## Protein content of human HCA2 dermal fibroblast whole-cell lysate [1-196 of 1966]

HCA2 human dermal fibroblasts were grown to confluence in serum-containing medium, lysed in urea buffer by sonication and digested for label-free mass spectrometry. This whole lysate served as a reference for the proteins that cationic polymer-brush gene delivery nanoparticles could meet inside cells. Abundance is estimated from counts of identified spectra.

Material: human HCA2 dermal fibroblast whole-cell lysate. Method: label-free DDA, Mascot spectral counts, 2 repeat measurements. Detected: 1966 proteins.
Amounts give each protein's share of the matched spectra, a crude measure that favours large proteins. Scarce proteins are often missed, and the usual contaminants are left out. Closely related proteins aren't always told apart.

| rank | gene name | accession | share (ppm) | seen in |
| --- | --- | --- | --- | --- |
| 1 | AHNAK | Q09666 | 23000 | 2/2 |
| 2 | PLEC | Q15149 | 16000 | 2/2 |
| 3 | ACTB/ACTG1 | P60709 | 15000 | 2/2 |
| 4 | VIM | P08670 | 13000 | 2/2 |
| 5 | MYH9 | P35579 | 13000 | 2/2 |
| 6 | FLNA | P21333 | 11000 | 2/2 |
| 7 | LMNA | P02545 | 7900 | 2/2 |
| 8 | TLN1 | Q9Y490 | 7800 | 2/2 |
| 9 | SPTAN1 | Q13813 | 7100 | 2/2 |
| 10 | PKM | P14618 | 6500 | 2/2 |
| 11 | ENO1 | P06733 | 6400 | 2/2 |
| 12 | GAPDH | P04406 | 6200 | 2/2 |
| 13 | AHNAK2 | Q8IVF2 | 5400 | 2/2 |
| 14 | VCL | P18206 | 4500 | 2/2 |
| 15 | ACTN4 | O43707 | 4400 | 2/2 |
| 16 | HSPA5 | P11021 | 4400 | 2/2 |
| 17 | IQGAP1 | P46940 | 4300 | 2/2 |
| 18 | SPTBN1 | Q01082 | 4200 | 2/2 |
| 19 | CLTC | Q00610 | 3900 | 2/2 |
| 20 | PFN1 | P07737 | 3900 | 2/2 |
| 21 | EEF1A1/EEF1A1P5 | P68104 | 3800 | 2/2 |
| 22 | ANPEP | P15144 | 3800 | 2/2 |
| 23 | PPIA | P62937 | 3800 | 2/2 |
| 24 | FN1 | P02751 | 3600 | 2/2 |
| 25 | PGK1 | P00558 | 3600 | 2/2 |
| 26 | EEA1 | Q15075 | 3500 | 2/2 |
| 27 | TPI1 | P60174 | 3400 | 2/2 |
| 28 | FLNC | Q14315 | 3400 | 2/2 |
| 29 | HSPD1 | P10809 | 3400 | 2/2 |
| 30 | RRBP1 | Q9P2E9 | 3400 | 2/2 |
| 31 | MVP | Q14764 | 3300 | 2/2 |
| 32 | ANXA2 | P07355 | 3300 | 2/2 |
| 33 | ATP5F1B | P06576 | 3300 | 2/2 |
| 34 | ANXA1 | P04083 | 3200 | 2/2 |
| 35 | TUBB | P07437 | 3200 | 2/2 |
| 36 | ALDOA | P04075 | 3100 | 2/2 |
| 37 | FLNB | O75369 | 3100 | 2/2 |
| 38 | TAGLN2 | P37802 | 3100 | 2/2 |
| 39 | AKR1B1 | P15121 | 3100 | 2/2 |
| 40 | EEF2 | P13639 | 3100 | 2/2 |
| 41 | HSPA8 | P11142 | 3100 | 2/2 |
| 42 | CAST | P20810 | 3100 | 2/2 |
| 43 | PDIA3 | P30101 | 3100 | 2/2 |
| 44 | PLIN3 | O60664 | 3000 | 2/2 |
| 45 | VCP | P55072 | 2900 | 2/2 |
| 46 | ACTN1 | P12814 | 2800 | 2/2 |
| 47 | LGALS1 | P09382 | 2700 | 2/2 |
| 48 | COL6A3 | P12111 | 2700 | 2/2 |
| 49 | HNRNPK | P61978 | 2600 | 2/2 |
| 50 | ANXA5 | P08758 | 2600 | 2/2 |
| 51 | HSPA1A/HSPA1B | P0DMV8 | 2500 | 2/2 |
| 52 | HSPA9 | GRP75_HUMAN | 2500 | 2/2 |
| 53 | LRP1 | Q07954 | 2500 | 2/2 |
| 54 | DPYSL2 | Q16555 | 2500 | 2/2 |
| 55 | TNKS1BP1 | Q9C0C2 | 2500 | 2/2 |
| 56 | MAP4 | P27816 | 2500 | 2/2 |
| 57 | MYOF | Q9NZM1 | 2400 | 2/2 |
| 58 | YWHAE | P62258 | 2300 | 2/2 |
| 59 | S100A6 | P06703 | 2200 | 2/2 |
| 60 | NUMA1 | Q14980 | 2200 | 2/2 |
| 61 | ANXA6 | P08133 | 2100 | 2/2 |
| 62 | DYNC1H1 | Q14204 | 2100 | 2/2 |
| 63 | HDLBP | Q00341 | 2000 | 2/2 |
| 64 | P4HB | P07237 | 2000 | 2/2 |
| 65 | MYL6 | P60660 | 2000 | 2/2 |
| 66 | CCT2 | P78371 | 2000 | 2/2 |
| 67 | LDHA | P00338 | 2000 | 2/2 |
| 68 | CKAP4 | Q07065 | 2000 | 2/2 |
| 69 | MSN | P26038 | 2000 | 2/2 |
| 70 | HSP90AA1 | P07900 | 2000 | 2/2 |
| 71 | CFL1 | P23528 | 1900 | 2/2 |
| 72 | TKT | P29401 | 1900 | 2/2 |
| 73 | RNH1 | P13489 | 1900 | 2/2 |
| 74 | ATP5F1A | P25705 | 1900 | 2/2 |
| 75 | CRABP2 | P29373 | 1900 | 2/2 |
| 76 | HNRNPA2B1 | P22626 | 1800 | 2/2 |
| 77 | TUBA1A | Q71U36 | 1800 | 1/2 |
| 78 | YWHAZ | P63104 | 1800 | 2/2 |
| 79 | TPM4 | P67936 | 1800 | 2/2 |
| 80 | CLIC4 | Q9Y696 | 1800 | 2/2 |
| 81 | SERPINH1 | P50454 | 1800 | 2/2 |
| 82 | UCHL1 | P09936 | 1800 | 2/2 |
| 83 | GSN | P06396 | 1700 | 2/2 |
| 84 | CLIC1 | O00299 | 1700 | 2/2 |
| 85 | MDH2 | P40926 | 1700 | 2/2 |
| 86 | PRDX1 | Q06830 | 1700 | 2/2 |
| 87 | PLS3 | P13797 | 1700 | 2/2 |
| 88 | ANXA4 | P09525 | 1700 | 2/2 |
| 89 | HADHA | P40939 | 1700 | 2/2 |
| 90 | HSPB1 | P04792 | 1700 | 2/2 |
| 91 | SND1 | Q7KZF4 | 1700 | 2/2 |
| 92 | CALD1 | Q05682 | 1600 | 2/2 |
| 93 | UBA1 | P22314 | 1600 | 2/2 |
| 94 | HSP90B1 | P14625 | 1600 | 2/2 |
| 95 | TUFM | P49411 | 1600 | 2/2 |
| 96 | ACO1 | ACOC_HUMAN | 1600 | 2/2 |
| 97 | HYOU1 | Q9Y4L1 | 1600 | 2/2 |
| 98 | SEPTIN9 | Q9UHD8 | 1600 | 2/2 |
| 99 | FASN | P49327 | 1600 | 2/2 |
| 100 | PRDX5 | P30044 | 1600 | 2/2 |
| 101 | LMNB1 | P20700 | 1600 | 2/2 |
| 102 | NAMPT | P43490 | 1600 | 2/2 |
| 103 | HNRNPM | P52272 | 1500 | 2/2 |
| 104 | MACF1 | Q9UPN3 | 1500 | 2/2 |
| 105 | XRCC6 | P12956 | 1500 | 2/2 |
| 106 | ANXA11 | P50995 | 1500 | 2/2 |
| 107 | FKBP10 | Q96AY3 | 1500 | 2/2 |
| 108 | S100A11 | P31949 | 1500 | 2/2 |
| 109 | UTRN | UTRO_HUMAN | 1500 | 2/2 |
| 110 | LMO7 | Q8WWI1 | 1500 | 2/2 |
| 111 | SSB | P05455 | 1500 | 2/2 |
| 112 | FSCN1 | Q16658 | 1500 | 2/2 |
| 113 | RAI14 | Q9P0K7 | 1400 | 2/2 |
| 114 | HSPA4 | P34932 | 1400 | 2/2 |
| 115 | AP2B1 | P63010 | 1400 | 2/2 |
| 116 | SOD2 | P04179 | 1400 | 2/2 |
| 117 | GARS1 | P41250 | 1400 | 2/2 |
| 118 | CAP1 | Q01518 | 1400 | 2/2 |
| 119 | STIP1 | P31948 | 1400 | 2/2 |
| 120 | AKAP2 | AKAP2_HUMAN | 1400 | 2/2 |
| 121 | IDH1 | O75874 | 1400 | 2/2 |
| 122 | P4HA1 | P13674 | 1400 | 2/2 |
| 123 | MME | P08473 | 1400 | 2/2 |
| 124 | CCT5 | P48643 | 1300 | 2/2 |
| 125 | TXN | P10599 | 1300 | 2/2 |
| 126 | TPR | P12270 | 1300 | 2/2 |
| 127 | GPI | P06744 | 1300 | 2/2 |
| 128 | DPYSL3 | Q14195 | 1300 | 2/2 |
| 129 | DCTN2 | Q13561 | 1300 | 2/2 |
| 130 | PDLIM1 | O00151 | 1300 | 2/2 |
| 131 | SEPTIN2 | Q15019 | 1300 | 2/2 |
| 132 | PPIB | P23284 | 1300 | 2/2 |
| 133 | PHGDH | O43175 | 1300 | 2/2 |
| 134 | PDCD6IP | Q8WUM4 | 1300 | 2/2 |
| 135 | YWHAB | P31946 | 1300 | 2/2 |
| 136 | PARK7 | Q99497 | 1300 | 2/2 |
| 137 | IMPDH2 | P12268 | 1300 | 2/2 |
| 138 | PSAP | P07602 | 1300 | 2/2 |
| 139 | H2BC4/H2BC5/H2BC9/… | P62807 | 1300 | 2/2 |
| 140 | SYNCRIP | O60506 | 1300 | 2/2 |
| 141 | PGAM1 | P18669 | 1300 | 2/2 |
| 142 | YWHAQ | P27348 | 1300 | 2/2 |
| 143 | TMOD3 | Q9NYL9 | 1300 | 2/2 |
| 144 | ACAT1 | P24752 | 1300 | 2/2 |
| 145 | AKR1C1 | Q04828 | 1300 | 2/2 |
| 146 | DCTN1 | Q14203 | 1200 | 2/2 |
| 147 | SEPTIN11 | Q9NVA2 | 1200 | 2/2 |
| 148 | KIF5B | P33176 | 1200 | 2/2 |
| 149 | CCT6A | P40227 | 1200 | 2/2 |
| 150 | MYH10 | P35580 | 1200 | 2/2 |
| 151 | NCL | P19338 | 1200 | 2/2 |
| 152 | MTHFD1 | P11586 | 1200 | 2/2 |
| 153 | AKR1A1 | P14550 | 1200 | 2/2 |
| 154 | PABPC1 | P11940 | 1200 | 2/2 |
| 155 | IMMT | Q16891 | 1200 | 2/2 |
| 156 | TRIM28 | Q13263 | 1200 | 2/2 |
| 157 | NONO | Q15233 | 1200 | 2/2 |
| 158 | LASP1 | Q14847 | 1200 | 2/2 |
| 159 | CAVIN1 | Q6NZI2 | 1200 | 2/2 |
| 160 | KTN1 | Q86UP2 | 1100 | 2/2 |
| 161 | KRT7 | P08729 | 1100 | 2/2 |
| 162 | TNC | P24821 | 1100 | 2/2 |
| 163 | DDX17 | Q92841 | 1100 | 2/2 |
| 164 | PSME1 | Q06323 | 1100 | 2/2 |
| 165 | LMNB2 | Q03252 | 1100 | 2/2 |
| 166 | CTSD | P07339 | 1100 | 2/2 |
| 167 | PSMC3 | P17980 | 1100 | 2/2 |
| 168 | GSTP1 | P09211 | 1100 | 2/2 |
| 169 | TXNDC5 | Q8NBS9 | 1100 | 2/2 |
| 170 | CCT4 | P50991 | 1100 | 2/2 |
| 171 | ACLY | P53396 | 1100 | 2/2 |
| 172 | ZYX | Q15942 | 1100 | 2/2 |
| 173 | CTSB | P07858 | 1100 | 2/2 |
| 174 | KHSRP | Q92945 | 1100 | 2/2 |
| 175 | HNRNPA1 | P09651 | 1100 | 2/2 |
| 176 | MYL12A/MYL12B | P19105 | 1100 | 2/2 |
| 177 | EMILIN1 | Q9Y6C2 | 1100 | 2/2 |
| 178 | ITGB1 | P05556 | 1100 | 2/2 |
| 179 | CALR | P27797 | 1100 | 2/2 |
| 180 | LDHB | P07195 | 1100 | 2/2 |
| 181 | CCT8 | P50990 | 1100 | 2/2 |
| 182 | ATIC | P31939 | 1100 | 2/2 |
| 183 | DDB1 | Q16531 | 1100 | 2/2 |
| 184 | VAT1 | Q99536 | 1100 | 2/2 |
| 185 | EIF4A1 | P60842 | 1100 | 2/2 |
| 186 | EIF5A | P63241 | 1100 | 2/2 |
| 187 | DDX1 | Q92499 | 1100 | 2/2 |
| 188 | ACO2 | Q99798 | 1100 | 2/2 |
| 189 | PDIA4 | P13667 | 1100 | 2/2 |
| 190 | RTCB | Q9Y3I0 | 1100 | 2/2 |
| 191 | TXNRD1 | Q16881 | 1100 | 2/2 |
| 192 | S100A4 | P26447 | 1100 | 2/2 |
| 193 | HNRNPA3 | P51991 | 1100 | 2/2 |
| 194 | WDR1 | O75083 | 1100 | 2/2 |
| 195 | RUVBL1 | Q9Y265 | 1100 | 2/2 |
| 196 | CAPZA1 | P52907 | 1000 | 2/2 |

Large cytoskeletal and adhesion proteins lead the list, including AHNAK, plectin, actin, vimentin, non-muscle myosin-9, filamin A and talin-1. Glycolytic enzymes are also prominent, and the matrix proteins fibronectin and collagen VI fit the fibroblast origin. Spectral counts tend to favour very large proteins, which helps explain AHNAK and plectin ranking first. The two replicates are technical repeats from one fibroblast line, not independent biological samples.